# Mus musculus Desi1, Desumoylating isopeptidase 1

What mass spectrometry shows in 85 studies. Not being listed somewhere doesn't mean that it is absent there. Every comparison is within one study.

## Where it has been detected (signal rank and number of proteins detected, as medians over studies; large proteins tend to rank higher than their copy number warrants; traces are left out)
• cortex; rank 1200 of 6700 (1 study)
• MIN6 cells; rank 2000 of 8300 (1 study)
• pancreatic cancer organoids; rank 2100 of 5100 (1 study)
• thymus; rank 2700 of 7800 (3 studies, 2100 to 3100)
• spleen; rank 2800 of 8100 (3 studies, 1900 to 3700)
• pancreatic islets; rank 2800 of 7200 (2 studies, 2300 to 3300)
• hepatoma cells; rank 3100 of 8600 (1 study)
• astrocytes; rank 2700 of 6200 (1 study)
• NIH-3T3 cells; rank 2800 of 6800 (1 study)
• cerebellum; rank 2900 of 6900 (3 studies, 2800 to 3400)
• embryonic fibroblasts; rank 3200 of 8000 (6 studies, 1900 to 5300)
• iKras PDAC cells; rank 2800 of 5100 (1 study)
• Neuro-2a cells; rank 3300 of 7200 (2 studies, 2700 to 3900)
• hippocampus; rank 3100 of 6000 (11 studies, middle half 2600 to 4000)
• nucleus accumbens; rank 3000 of 5400 (1 study)
• activated splenocytes; rank 2900 of 5000 (1 study)
• brain; rank 3500 of 6900 (9 studies, middle half 2200 to 4300)
• small cell lung cancer cells; rank 3200 of 5700 (1 study)
• embryonic stem cells; rank 3600 of 6000 (4 studies, 3200 to 4700)
• γδT17 cells; rank 3700 of 6100 (1 study)
• cortical neurons; rank 4000 of 6900 (1 study)
• BMA3.1A7 cells; rank 3600 of 5500 (1 study)
• CD8+ T cells; rank 4000 of 6900 (4 studies, 3700 to 4200)
• Hepa 1-6 cells; rank 4500 of 7800 (1 study)
• pancreatic cancer cells; rank 4300 of 7100 (1 study)
• hypothalamus; rank 4100 of 6300 (3 studies, 3000 to 4200)
• lung fibroblasts; rank 4500 of 7100 (1 study)
• IMG microglial cells; rank 4800 of 8100 (1 study)
• testis; rank 4700 of 7800 (4 studies, 4000 to 6600)
• B cells; rank 4600 of 7500 (1 study)
• retina; rank 4400 of 6800 (2 studies, 3900 to 5000)
• cerebral cortex; rank 4400 of 6800 (1 study)
• somites; rank 4700 of 7500 (1 study)
• ML-1 cells; rank 4600 of 7000 (1 study)
• T cells; rank 4500 of 6800 (2 studies, 4000 to 4900)
• lung; rank 5700 of 9700 (1 study)
• fibroblasts; rank 5400 of 7900 (1 study)
• thalamus; rank 5900 of 8800 (1 study)

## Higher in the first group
• primary B cells from mouse lymph nodes; activated vs naive: 19× (n=3)
• CD19+ B cells sorted from lymph nodes of adult C57BL/6 mice; LPS and IL-4 (24 h) vs naive: 1.9× (n=3)
• splenic CD23+ B cells from mice, purified and stimulated in vitro; TLR9 ligand added vs none, in wild-type B cells stimulated with anti-IgM and anti-CD40: 1.6× (n=4)
• splenic CD23+ B cells from mice, purified and stimulated in vitro; TLR9 ligand added vs none, in Rock1 knockout B cells stimulated with anti-IgM and anti-CD40: 1.5× (n=4)
• B cells purified from lymph nodes of adult C57BL/6 mice; anti-IgM (40 h) vs naive: 3.8× (n=3)
• B cells purified from lymph nodes of adult C57BL/6 mice; anti-IgM + anti-CD40 (40 h) vs naive: 4.5× (n=3)
• B cells purified from lymph nodes of adult C57BL/6 mice; anti-IgM + anti-CD40 + IL-4 (40 h) vs naive: 4.1× (n=3)
• B cells purified from lymph nodes of adult C57BL/6 mice; anti-IgM + IL-4 (40 h) vs naive: 3.2× (n=3)
• primary CD4+ T cells from mice transduced with an empty vector; CD3/CD28 activation for 24 h vs non-stimulated, empty vector: 1.6× (n=4)
• mouse embryonic stem cells (E14TG2a) differentiated towards epiblast-like cells; 48 h of epiblast-like cell induction vs untreated: 2.1× (n=4)
• mouse embryonic stem cells (E14TG2a) differentiated towards epiblast-like cells; 72 h of epiblast-like cell induction vs untreated: 1.7× (n=4)
• mouse kidney medullary (KM) cells; ethanol vs untreated, in wild-type cells: quantified only in WT EtOH (n=3)
• sorted male germ cells from mouse testis; round spermatids vs late diplotene spermatocytes: 2.2× (n=3)

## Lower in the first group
• splenic follicular B cells from mice, sorted and activated in culture with anti-IgM and IL-4 for 24 h; Myc knockout vs control: 2.3× (n=3)
• mouse EPP2 pancreatic cancer cells with doxycycline-induced Cas9; 50 nM rapamycin (40 h) vs DMSO in Ctu1 knockout cells: 1.5× (n=5)
• cultured primary mouse mast cells; IgE and IL-4 vs untreated: 1.6× (n=4)
• spleen of C57BL/6J mice; 4 weeks vs 1 week of age: 1.5× (n=10)

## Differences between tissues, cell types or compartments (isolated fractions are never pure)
• mouse neural stem cells; nucleus vs whole cell input: 1.9× lower (n=4)
• Mus musculus; thymus vs spleen: quantified only in thymus (n=3)

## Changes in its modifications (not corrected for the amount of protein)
• S25 phosphorylation (Q9CQT7): mouse NIH3T3 cell clones stably expressing human Erk1; day 3 vs day 1 after plating, Erk1 R84S: 2.4× lower (n=3)